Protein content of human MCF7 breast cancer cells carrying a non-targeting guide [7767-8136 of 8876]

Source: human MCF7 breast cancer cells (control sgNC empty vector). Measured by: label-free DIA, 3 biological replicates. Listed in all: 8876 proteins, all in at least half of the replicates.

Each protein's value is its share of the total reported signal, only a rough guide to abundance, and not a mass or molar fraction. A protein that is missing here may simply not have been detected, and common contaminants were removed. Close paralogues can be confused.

Tyrosine-protein phosphatase non-receptor type 3 (PTPN3)  3.9 ppm
BTB/POZ domain-containing protein 1 (BTBD1)  3.9 ppm
Growth factor receptor-bound protein 14 (GRB14)  3.9 ppm
Polypeptide N-acetylgalactosaminyltransferase 18 (GALNT18)  3.9 ppm
ProSAAS (PCSK1N)  3.9 ppm
CCN family member 1 (CCN1)  3.9 ppm
Oxidoreductase-like domain-containing protein 1 (OXLD1)  3.9 ppm
Zinc finger protein 181 (ZNF181)  3.9 ppm
Regulator of telomere elongation helicase 1 (RTEL1)  3.9 ppm
Molybdenum cofactor biosynthesis protein 1 (MOCS1)  3.9 ppm
Thioredoxin-like protein 4B (TXNL4B)  3.9 ppm
Sorting nexin-24 (SNX24)  3.9 ppm
Glucose-fructose oxidoreductase domain-containing protein 2 (GFOD2)  3.8 ppm
Thialysine N-epsilon-acetyltransferase (SAT2)  3.8 ppm
Rho GTPase-activating protein 19 (ARHGAP19)  3.8 ppm
Protein fem-1 homolog A (FEM1A)  3.8 ppm
Mitoferrin-2 (SLC25A28)  3.8 ppm
TRAF3-interacting protein 1 (TRAF3IP1)  3.8 ppm
FERM domain-containing protein 4B (FRMD4B)  3.8 ppm
SUZ RNA-binding domain-containing (SZRD1)  3.8 ppm
Uncharacterized protein C14orf93 (C14orf93)  3.8 ppm
RNA-binding protein 48 (RBM48)  3.8 ppm
E3 ubiquitin-protein ligase Praja-2 (PJA2)  3.8 ppm
Gamma-aminobutyric acid receptor-associated protein (GABARAP)  3.8 ppm
Zinc finger protein 408 (ZNF408)  3.8 ppm
Zinc finger and BTB domain-containing protein 4 (ZBTB4)  3.8 ppm
Semaphorin-3F (SEMA3F)  3.8 ppm
Single-strand selective monofunctional uracil DNA glycosylase (SMUG1)  3.8 ppm
ANKHD1-EIF4EBP3 readthrough (ANKHD1-EIF4EBP3)  3.8 ppm
Hematopoietic SH2 domain-containing protein (HSH2D)  3.8 ppm
Osmosensitive cation channel TMEM63C (TMEM63C)  3.8 ppm
Zinc finger protein 1 homolog (ZFP1)  3.8 ppm
Casein kinase I isoform gamma-2 (CSNK1G2)  3.8 ppm
Centrosomal protein of 120 kDa (CEP120)  3.8 ppm
CDKN2AIP N-terminal-like protein (CDKN2AIPNL)  3.8 ppm
Leucine-rich repeat-containing protein 15 (LRRC15)  3.8 ppm
HMG domain-containing protein 3 (HMGXB3)  3.8 ppm
ETS domain-containing protein Elk-1 (ELK1)  3.8 ppm
Zinc finger protein 516 (ZNF516)  3.8 ppm
Amyloid beta precursor like protein 1 (APLP1)  3.8 ppm
Disco-interacting protein 2 homolog C (DIP2C)  3.8 ppm
Nucleolar protein 4 like (NOL4L)  3.8 ppm
Low density lipoprotein receptor adapter protein 1 (LDLRAP1)  3.8 ppm
Transcriptional adapter 2-alpha (TADA2A)  3.8 ppm
Zinc finger protein 114 (ZNF114)  3.8 ppm
Optineurin (OPTN)  3.8 ppm
GATOR2 complex protein WDR24 (WDR24)  3.8 ppm
F-box only protein 11 (FBXO11)  3.7 ppm
V-type proton ATPase subunit C 2 (ATP6V1C2)  3.7 ppm
Zinc finger protein 486 (ZNF486)  3.7 ppm
Tetratricopeptide repeat protein 31 (TTC31)  3.7 ppm
Sorting nexin-14 (SNX14)  3.7 ppm
MAP/microtubule affinity-regulating kinase 4 (MARK4)  3.7 ppm
Zinc finger protein 414 (ZNF414)  3.7 ppm
BCL2/adenovirus E1B 19 kDa protein-interacting protein 2 (BNIP2)  3.7 ppm
Mitogen-activated protein kinase kinase kinase 3 (MAP3K3)  3.7 ppm
Fos-related antigen 1 (FOSL1)  3.7 ppm
Transcription factor E2F5 (E2F5)  3.7 ppm
N-alpha-acetyltransferase 80 (NAA80)  3.7 ppm
Polyunsaturated fatty acid lipoxygenase ALOX15 (ALOX15)  3.7 ppm
Transcription factor E3 (TFE3)  3.7 ppm
Membrane protein FAM174B (FAM174B)  3.7 ppm
Tectonic-like complex member MKS1 (MKS1)  3.7 ppm
KAT8 regulatory NSL complex subunit 3 (KANSL3)  3.7 ppm
Protein BTG1 (BTG1)  3.7 ppm
snRNA-activating protein complex subunit 5 (SNAPC5)  3.7 ppm
SUMO-interacting motif-containing protein 1 (SIMC1)  3.7 ppm
Protein-L-isoaspartate O-methyltransferase domain-containing protein 2 (PCMTD2)  3.7 ppm
Acetylcholinesterase (ACHE)  3.7 ppm
Inhibitor of growth protein 5 (ING5)  3.7 ppm
Kelch-like protein 28 (KLHL28)  3.7 ppm
Bridge-like lipid transfer protein family member 1 (BLTP1)  3.7 ppm
Roquin-2 (RC3H2)  3.7 ppm
Protein kinase C eta type (PRKCH)  3.7 ppm
Protein FAM193A (FAM193A)  3.7 ppm
StAR-related lipid transfer protein 3 (STARD3)  3.7 ppm
EGF-containing fibulin-like extracellular matrix protein 1 (EFEMP1)  3.7 ppm
RING finger and CHY zinc finger domain-containing protein 1 (RCHY1)  3.7 ppm
Protein cordon-bleu (COBL)  3.7 ppm
Bromodomain adjacent to zinc finger domain protein 2B (BAZ2B)  3.6 ppm
Docking protein 1 (DOK1)  3.6 ppm
Cell division cycle-associated protein 3 (CDCA3)  3.6 ppm
Collagen triple helix repeat-containing protein 1 (CTHRC1)  3.6 ppm
Alpha-ketoglutarate-dependent dioxygenase alkB homolog 3 (ALKBH3)  3.6 ppm
Zinc finger protein 22 (ZNF22)  3.6 ppm
Polyhomeotic-like protein 1 (PHC1)  3.6 ppm
Zinc finger and SCAN domain-containing protein 21 (ZSCAN21)  3.6 ppm
3',5'-cyclic-AMP phosphodiesterase 4D (PDE4D)  3.6 ppm
Malignant fibrous histiocytoma-amplified sequence 1 (MFHAS1)  3.6 ppm
Zinc finger protein 672 (ZNF672)  3.6 ppm
cDNA FLJ10953 fis, clone PLACE1000380, highly similar to Zinc finger CCCH domain-containing protein 13 (B3KMG8)  3.6 ppm
Proline-rich protein 7 (PRR7)  3.6 ppm
Exophilin-5 (EXPH5)  3.6 ppm
HSPB1-associated protein 1 (HSPBAP1)  3.6 ppm
LIM domain kinase 2 (LIMK2)  3.6 ppm
Carboxypeptidase E (CPE)  3.6 ppm
Transmembrane protein 169 (TMEM169)  3.6 ppm
ORC ubiquitin ligase 1 (OBI1)  3.6 ppm
Myoneurin (MYNN)  3.6 ppm
Prostamide/prostaglandin F synthase (PRXL2B)  3.6 ppm
Voltage-dependent calcium channel subunit alpha-2/delta-2 (CACNA2D2)  3.6 ppm
Cell growth regulator with EF hand domain protein 1 (CGREF1)  3.6 ppm
Cyclic AMP-responsive element-binding protein 3-like protein 4 (CREB3L4)  3.6 ppm
Dynein light chain Tctex-type 3 (DYNLT3)  3.6 ppm
BTB/POZ domain-containing protein KCTD12 (KCTD12)  3.6 ppm
Attractin-like protein 1 (ATRNL1)  3.6 ppm
Putative EP400-like protein (EP400P1)  3.6 ppm
8-oxo-dGDP phosphatase NUDT18 (NUDT18)  3.6 ppm
Protein strawberry notch homolog 2 (SBNO2)  3.6 ppm
Diphthine methyltransferase (DPH7)  3.6 ppm
Nucleoredoxin (NXN)  3.6 ppm
Heparan-sulfate 6-O-sulfotransferase 2 (HS6ST2)  3.6 ppm
Inositol-pentakisphosphate 2-kinase (IPPK)  3.6 ppm
Headcase protein homolog (HECA)  3.6 ppm
Caldesmon (CALD1)  3.6 ppm
Formin-like protein 3 (FMNL3)  3.6 ppm
DNA repair protein RAD51 homolog 4 (RAD51D)  3.6 ppm
Protein angel homolog 2 (ANGEL2)  3.6 ppm
Guanine nucleotide exchange factor subunit RIC1 (RIC1)  3.6 ppm
Intraflagellar transport protein 70A (IFT70A)  3.6 ppm
Zinc finger protein 397 (ZNF397)  3.6 ppm
Ran-binding protein 17 (RANBP17)  3.5 ppm
Synaptogyrin-3 (SYNGR3)  3.5 ppm
Protein EFR3 homolog B (EFR3B)  3.5 ppm
E3 ubiquitin-protein ligase HECW2 (HECW2)  3.5 ppm
RBPJ-interacting and tubulin-associated protein 1 (RITA1)  3.5 ppm
Pleckstrin homology domain-containing family A member 2 (PLEKHA2)  3.5 ppm
COP9 signalosome subunit 9 (COPS9)  3.5 ppm
DNA annealing helicase and endonuclease ZRANB3 (ZRANB3)  3.5 ppm
Multifunctional fusion protein (KATNA1)  3.5 ppm
Nicotinamide/nicotinic acid mononucleotide adenylyltransferase 3 (NMNAT3)  3.5 ppm
Kinesin-like protein KIF18A (KIF18A)  3.5 ppm
Glycoprotein-N-acetylgalactosamine 3-beta-galactosyltransferase 1 (C1GALT1)  3.5 ppm
Protein Mdm4 (MDM4)  3.5 ppm
Centrosomal protein of 152 kDa (CEP152)  3.5 ppm
Spindlin-2A (SPIN2A/SPIN2B)  3.5 ppm
2-oxoglutarate dehydrogenase-like, mitochondrial (OGDHL)  3.5 ppm
Mitochondrial 2-oxodicarboxylate carrier (SLC25A21)  3.5 ppm
Rap guanine nucleotide exchange factor 2 (RAPGEF2)  3.5 ppm
Myotubularin-related protein 11 (MTMR11)  3.5 ppm
Ephrin-B1 (EFNB1)  3.5 ppm
ADP-ribosylation factor 1 (ARF1)  3.5 ppm
Serine/threonine-protein kinase PLK4 (PLK4)  3.5 ppm
E3 ubiquitin-protein ligase RNF13 (RNF13)  3.5 ppm
WD repeat-containing protein 62 (WDR62)  3.5 ppm
DnaJ homolog subfamily C member 16 (DNAJC16)  3.5 ppm
Transmembrane protein 138 (TMEM138)  3.5 ppm
DNA polymerase epsilon subunit 3 (POLE3)  3.5 ppm
Centromere protein M (CENPM)  3.5 ppm
Connector enhancer of kinase suppressor of ras 1 (CNKSR1)  3.5 ppm
FGGY carbohydrate kinase domain-containing protein (FGGY)  3.5 ppm
Uncharacterized gastric protein YA42P (Q9HD57)  3.5 ppm
Cytochrome c oxidase assembly protein COX18, mitochondrial (COX18)  3.5 ppm
Hyccin (HYCC1)  3.5 ppm
Myb/SANT-like DNA-binding domain-containing protein 4 (MSANTD4)  3.5 ppm
Palmitoyltransferase ZDHHC16 (ZDHHC16)  3.4 ppm
Long-chain fatty acid transport protein 6 (SLC27A6)  3.4 ppm
Polypeptide N-acetylgalactosaminyltransferase 10 (GALNT10)  3.4 ppm
Engulfment and cell motility protein 2 (ELMO2)  3.4 ppm
Pleckstrin homology domain-containing family M member 1 (PLEKHM1)  3.4 ppm
CDK5 regulatory subunit-associated protein 2 (CDK5RAP2)  3.4 ppm
Peroxisome proliferator-activated receptor gamma coactivator-related protein 1 (PPRC1)  3.4 ppm
2-phosphoxylose phosphatase 1 (PXYLP1)  3.4 ppm
Zinc finger X-chromosomal protein (ZFX)  3.4 ppm
Fanconi-associated nuclease 1 (FAN1)  3.4 ppm
Kelch domain-containing protein 9 (KLHDC9)  3.4 ppm
Ubiquitin carboxyl-terminal hydrolase 30 (USP30)  3.4 ppm
Ubiquitin thioesterase OTUB2 (OTUB2)  3.4 ppm
Caspase recruitment domain-containing protein 14 (CARD14)  3.4 ppm
Protein FAM168A (FAM168A)  3.4 ppm
Protein cramped-like (CRAMP1)  3.4 ppm
Biotinidase (BTD)  3.4 ppm
Anaphase-promoting complex subunit 13 (ANAPC13)  3.4 ppm
H(+)/Cl(-) exchange transporter 5 (CLCN5)  3.4 ppm
E3 ubiquitin-protein ligase ZNRF2 (ZNRF2)  3.4 ppm
ER degradation-enhancing alpha-mannosidase-like protein 1 (EDEM1)  3.4 ppm
Sorting nexin-33 (SNX33)  3.4 ppm
UPF0547 protein C16orf87 (C16orf87)  3.4 ppm
E3 ubiquitin-protein ligase LNX (LNX1)  3.4 ppm
Vimentin (VIM)  3.4 ppm
Zinc finger protein 468 (ZNF468)  3.4 ppm
Homologous recombination OB-fold protein (HROB)  3.4 ppm
tRNA-specific adenosine deaminase 2 (ADAT2)  3.4 ppm
Ubiquitin domain-containing protein 2 (UBTD2)  3.4 ppm
Xylosyl- and glucuronyltransferase LARGE1 (LARGE1)  3.4 ppm
Dystrophin (DMD)  3.4 ppm
RAD51-associated protein 1 (RAD51AP1)  3.4 ppm
Endoglin (ENG)  3.4 ppm
Ceramide-1-phosphate transfer protein (CPTP)  3.4 ppm
5'-AMP-activated protein kinase subunit gamma-2 (PRKAG2)  3.4 ppm
GRB2-associated and regulator of MAPK protein 1 (GAREM1)  3.4 ppm
Gamma-tubulin complex component 5 (TUBGCP5)  3.4 ppm
Mediator of RNA polymerase II transcription subunit 28 (MED28)  3.4 ppm
cDNA FLJ53246, moderately similar to Zinc finger protein 451 (B4DYS2)  3.4 ppm
Glutamate dehydrogenase 2, mitochondrial (GLUD2)  3.4 ppm
Carboxy-terminal domain RNA polymerase II polypeptide A small phosphatase 2 (CTDSP2)  3.4 ppm
DNA polymerase eta (POLH)  3.4 ppm
Centriole and centriolar satellite protein OFD1 (OFD1)  3.3 ppm
Centrosomal protein of 68 kDa (CEP68)  3.3 ppm
Microtubule-associated protein 1A (MAP1A)  3.3 ppm
Zinc finger protein 587 (ZNF587)  3.3 ppm
Ankyrin repeat domain-containing protein 12 (ANKRD12)  3.3 ppm
Glucose-6-phosphate exchanger SLC37A1 (SLC37A1)  3.3 ppm
Microcephalin (MCPH1)  3.3 ppm
Glycerophosphodiester phosphodiesterase domain-containing protein 5 (GDPD5)  3.3 ppm
Zinc finger protein AEBP2 (AEBP2)  3.3 ppm
Ligand dependent nuclear receptor corepressor (LCOR)  3.3 ppm
DNA-directed DNA/RNA polymerase mu (POLM)  3.3 ppm
Sorbin and SH3 domain-containing protein 2 (SORBS2)  3.3 ppm, seen in 2 of 3
GRAM domain-containing protein 2B (GRAMD2B)  3.3 ppm
Inhibitor of growth protein 1 (ING1)  3.3 ppm
CWF19-like protein 2 (CWF19L2)  3.3 ppm
Deoxyguanosine kinase, mitochondrial (DGUOK)  3.3 ppm
Histone acetyltransferase KAT6B (KAT6B)  3.3 ppm
Clusterin-associated protein 1 (CLUAP1)  3.3 ppm
Zinc finger protein 7 (ZNF7)  3.3 ppm
O-phosphoseryl-tRNA(Sec) selenium transferase (SEPSECS)  3.3 ppm
Cysteine protease ATG4D (ATG4D)  3.3 ppm
Zinc-alpha-2-glycoprotein (AZGP1)  3.3 ppm
Protocadherin alpha-11 (PCDHA11)  3.3 ppm
Mitochondrial protein C2orf69 (C2orf69)  3.3 ppm
Stromal cell-derived factor 1 (CXCL12)  3.3 ppm
GTP-binding protein 8 (GTPBP8)  3.3 ppm
Tetratricopeptide repeat protein 28 (TTC28)  3.3 ppm
Ecotropic viral integration site 5 protein homolog (EVI5)  3.3 ppm
Serine/threonine-protein phosphatase 2A regulatory subunit B'' subunit gamma (PPP2R3C)  3.3 ppm
BTB/POZ domain-containing protein 8 (BTBD8)  3.3 ppm
Protein adenylyltransferase FICD (FICD)  3.2 ppm
Immediate early response gene 5 protein (IER5)  3.2 ppm
Serine/threonine-protein kinase 25 (STK25)  3.2 ppm
DDB1- and CUL4-associated factor 10 (DCAF10)  3.2 ppm
Fructosamine-3-kinase (FN3K)  3.2 ppm
Nidogen-1 (NID1)  3.2 ppm
Bis(monoacylglycero)phosphate synthase CLN5 (CLN5)  3.2 ppm
Tubulin epsilon chain (TUBE1)  3.2 ppm
F-box only protein 21 (FBXO21)  3.2 ppm
Queuosine-tRNA galactosyltransferase (B3GNTL1)  3.2 ppm
Neuroserpin (SERPINI1)  3.2 ppm
NF-kappa-B inhibitor-like protein 1 (NFKBIL1)  3.2 ppm
PWWP domain-containing DNA repair factor 3A (PWWP3A)  3.2 ppm
N-acetyltransferase ESCO2 (ESCO2)  3.2 ppm
Rootletin (CROCC)  3.2 ppm
Ribonuclease P/MRP protein subunit POP5 (POP5)  3.2 ppm
PRKR-interacting protein 1 (PRKRIP1)  3.2 ppm
Zinc finger protein 462 (ZNF462)  3.2 ppm
Nuclear receptor subfamily 4immunitygroup A member 1 (NR4A1)  3.2 ppm
Claspin (CLSPN)  3.2 ppm
Transmembrane protein 127 (TMEM127)  3.2 ppm
Myocyte-specific enhancer factor 2A (MEF2A)  3.2 ppm
Rho GTPase-activating protein 45 (ARHGAP45)  3.2 ppm
Stanniocalcin-2 (STC2)  3.2 ppm
Ankyrin repeat and SOCS box protein 7 (ASB7)  3.2 ppm
Septin-5 (SEPTIN5)  3.2 ppm
Progesterone-induced-blocking factor 1 (PIBF1)  3.2 ppm
Angiotensin-converting enzyme (ACE)  3.2 ppm
Ankyrin repeat and SOCS box protein 3 (ASB3)  3.2 ppm
Ribitol 5-phosphate transferase FKRP (FKRP)  3.2 ppm
Myotubularin-related protein 13 (SBF2)  3.2 ppm
DNA excision repair protein ERCC-8 (ERCC8)  3.1 ppm
Zinc finger protein 354A (ZNF354A)  3.1 ppm
Zinc finger FYVE domain-containing protein 9 (ZFYVE9)  3.1 ppm
Protein PTHB1 (BBS9)  3.1 ppm
Pleckstrin homology domain-containing family A member 1 (PLEKHA1)  3.1 ppm
Regulator of nonsense transcripts 3A (UPF3A)  3.1 ppm
TNF receptor-associated factor 5 (TRAF5)  3.1 ppm
Tetraspanin-9 (TSPAN9)  3.1 ppm
Polyadenylate-binding protein-interacting protein 2B (PAIP2B)  3.1 ppm
F-BAR and double SH3 domains protein 2 (FCHSD2)  3.1 ppm
ATPase family AAA domain-containing protein 5 (ATAD5)  3.1 ppm
RE1-silencing transcription factor (REST)  3.1 ppm
Keratin, type II cytoskeletal 7 (KRT7)  3.1 ppm
Zinc finger protein 791 (ZNF791)  3.1 ppm
F-box only protein 33 (FBXO33)  3.1 ppm
Centrosomal protein of 78 kDa (CEP78)  3.1 ppm
PX domain-containing protein kinase-like protein (PXK)  3.1 ppm
Zinc finger protein 276 (ZNF276)  3.1 ppm
Polyprenal reductase (SRD5A3)  3.1 ppm
Zinc finger protein 563 (ZNF563)  3.1 ppm
Coiled-coil domain-containing protein 28A (CCDC28A)  3.1 ppm
Cyclic AMP-dependent transcription factor ATF-7 (ATF7)  3.1 ppm
Inactive N-acetylated-alpha-linked acidic dipeptidase-like protein 2 (NAALADL2)  3.1 ppm
Suppressor of tumorigenicity 7 protein (ST7)  3.1 ppm
SWI/SNF-related matrix-associated actin-dependent regulator of chromatin subfamily D member 3 (SMARCD3)  3.1 ppm
RNA-binding protein 41 (RBM41)  3.1 ppm
Zinc finger protein 823 (ZNF823)  3.1 ppm
Probable phospholipid-transporting ATPase IIB (ATP9B)  3.1 ppm
Sphingomyelin phosphodiesterase 2 (SMPD2)  3.1 ppm
Iroquois-class homeodomain protein IRX-2 (IRX2)  3.1 ppm
Pleckstrin-2 (PLEK2)  3.1 ppm
Cytosolic carboxypeptidase 1 (AGTPBP1)  3.1 ppm
Zinc finger protein 808 (ZNF808)  3.1 ppm
WD repeat domain phosphoinositide-interacting protein 3 (WDR45B)  3.1 ppm
Centromere-associated protein E (CENPE)  3.1 ppm
ADP-ribosylation factor-like protein 15 (ARL15)  3.1 ppm
Carbohydrate-responsive element-binding protein (MLXIPL)  3.1 ppm
Zinc finger protein 212 (ZNF212)  3.1 ppm
F-box/LRR-repeat protein 16 (FBXL16)  3 ppm
Prickle-like protein 2 (PRICKLE2)  3 ppm
Protein NYNRIN (NYNRIN)  3 ppm
Large ribosomal subunit protein uL30 (WUGSC:H_RG054D04.1)  3 ppm
Sialin (SLC17A5)  3 ppm
DNA dC->dU-editing enzyme APOBEC-3F (APOBEC3F)  3 ppm
VPS9 domain-containing protein 1 (VPS9D1)  3 ppm
Bromodomain and WD repeat-containing protein 3 (BRWD3)  3 ppm
Serum response factor (SRF)  3 ppm
Prickle planar cell polarity protein 3 (PRICKLE3)  3 ppm
Radial spoke head 10 homolog B2 (RSPH10B2/RSPH10B)  3 ppm
Transcriptional activator GLI3 (GLI3)  3 ppm
Ras association domain-containing protein 2 (RASSF2)  3 ppm
DNA polymerase kappa (POLK)  3 ppm
Bifunctional heparan sulfate N-deacetylase/N-sulfotransferase 2 (NDST2)  3 ppm
Calcium release-activated calcium channel protein 1 (ORAI1)  3 ppm
Zinc finger protein 275 (ZNF275)  3 ppm
F-box/WD repeat-containing protein 2 (FBXW2)  3 ppm
Doublecortin domain-containing protein 2 (DCDC2)  3 ppm
Zinc finger protein 589 (ZNF589)  3 ppm
Protein tyrosine phosphatase type IVA 3 (PTP4A3)  3 ppm
Protein FAM200C (FAM200C)  3 ppm
Dipeptidyl peptidase 3 (B4E357)  3 ppm, seen in 2 of 3
SPRY domain-containing protein 3 (SPRYD3)  3 ppm
Metal regulatory transcription factor 1 (MTF1)  3 ppm
ATP synthase F(0) complex subunit C2, mitochondrial (ATP5MC2)  3 ppm
Latent-transforming growth factor beta-binding protein 4 (LTBP4)  3 ppm
DNA-binding protein inhibitor ID-1 (ID1)  3 ppm
Coordinator of PRMT5 and differentiation stimulator (COPRS)  3 ppm
Bone morphogenetic protein receptor type-2 (BMPR2)  3 ppm
Phosphatidylcholine transfer protein (PCTP)  3 ppm
Forkhead box protein P2 (FOXP2)  3 ppm
Mitochondrial ribosome-associated GTPase 2 (MTG2)  3 ppm
Zinc finger protein 34 (ZNF34)  3 ppm
Rap1 GTPase-activating protein 2 (RAP1GAP2)  3 ppm
E3 ubiquitin-protein ligase RNF130 (RNF130)  3 ppm
Mitochondrial dynamics protein MID49 (MIEF2)  3 ppm
tRNA-dihydrouridine(20a/20b) synthase [NAD(P)+]-like (DUS4L)  2.9 ppm
Transcription factor 12 (TCF12)  2.9 ppm
Cytokine receptor-like factor 1 (CRLF1)  2.9 ppm
Tyrosine-protein phosphatase non-receptor type substrate 1 (SIRPA)  2.9 ppm
Semaphorin-6B (SEMA6B)  2.9 ppm
Ultra-long-chain fatty acid omega-hydroxylase (CYP4F22)  2.9 ppm
Caspase recruitment domain-containing protein 10 (CARD10)  2.9 ppm
X-box-binding protein 1 (XBP1)  2.9 ppm
Nuclear receptor-interacting protein 1 (NRIP1)  2.9 ppm
Archaemetzincin-1 (AMZ1)  2.9 ppm
UPF0538 protein C2orf76 (C2orf76)  2.9 ppm, seen in 2 of 3
Pre-B-cell leukemia transcription factor 2 (PBX2)  2.9 ppm
Zinc finger protein 557 (ZNF557)  2.9 ppm
Thrombospondin type-1 domain-containing protein 4 (THSD4)  2.9 ppm
Phosphatidylinositol 4-phosphate 5-kinase type-1 gamma (PIP5K1C)  2.9 ppm
Solute carrier family 22 member 23 (SLC22A23)  2.9 ppm
Target of rapamycin complex 2 subunit MAPKAP1 (MAPKAP1)  2.9 ppm
DNA helicase MCM9 (MCM9)  2.9 ppm
tRNA (uracil-5-)-methyltransferase homolog B (TRMT2B)  2.9 ppm
Cytosolic 10-formyltetrahydrofolate dehydrogenase (ALDH1L1)  2.9 ppm
Myb/SANT-like DNA-binding domain-containing protein 2 (MSANTD2)  2.9 ppm
Histone deacetylase 11 (HDAC11)  2.9 ppm
ABC-type oligopeptide transporter ABCB9 (ABCB9)  2.9 ppm
Ankyrin repeat domain-containing protein SOWAHD (SOWAHD)  2.9 ppm
Kelch-like protein 7 (KLHL7)  2.9 ppm
Lipopolysaccharide-induced tumor necrosis factor-alpha factor (LITAF)  2.9 ppm
Zinc finger protein 141 (ZNF141)  2.9 ppm
Protein phosphatase 1 regulatory subunit 35 (PPP1R35)  2.9 ppm
Bifunctional peptidase and arginyl-hydroxylase JMJD5 (KDM8)  2.9 ppm
Regulator of G-protein signaling 12 (RGS12)  2.9 ppm
Protein artemis (DCLRE1C)  2.8 ppm
ADP-ribosylation factor-like protein 4A (ARL4A)  2.8 ppm
Mid1-interacting protein 1 (MID1IP1)  2.8 ppm
Mediator of RNA polymerase II transcription subunit 6 (MED6)  2.8 ppm
Hamartin (TSC1)  2.8 ppm
Alpha/beta hydrolase domain-containing protein 17B (ABHD17B)  2.8 ppm
Interleukin-17 receptor C (IL17RC)  2.8 ppm